## Zymomonas mobilis ZMO0427 – Cysteine desulfurase

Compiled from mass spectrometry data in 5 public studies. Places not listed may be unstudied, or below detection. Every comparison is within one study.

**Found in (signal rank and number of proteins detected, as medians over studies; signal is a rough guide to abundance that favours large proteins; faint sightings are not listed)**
- cultured cells [rank 410 of 1500 (5 studies, 360 to 460)]

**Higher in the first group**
- Zymomonas mobilis ZM4 cultures in minimal glucose medium; oxygen exposure for 30 min vs anaerobic time zero: 1.6× (n=3)
- Zymomonas mobilis ZM4 cultures in minimal glucose medium; oxygen exposure for 60 min vs anaerobic time zero: 2.1× (n=3)
- Zymomonas mobilis ZM4 cultures in minimal glucose medium; oxygen exposure for 120 min vs anaerobic time zero: 2.8× (n=3)
- cell pellets of Zymomonas mobilis ZM4 expressing Caulobacter crescentus glycosyl hydrolase GH3; cellobiose-adapted growth vs glucose growth: 1.6× (n=3)
- Zymomonas mobilis ZM4 cells grown in rich medium with glucose; aerobic vs anaerobic growth, rich medium, growth phase: 4.2× (n=3)
- Zymomonas mobilis ZM4 cells grown in rich medium with glucose; aerobic vs anaerobic growth, rich medium, stationary phase: 5.9× (n=3)
- Zymomonas mobilis ZM4 cultures grown anaerobically; 0.15 M isobutanol vs untreated minimal medium: 1.6× (n=4)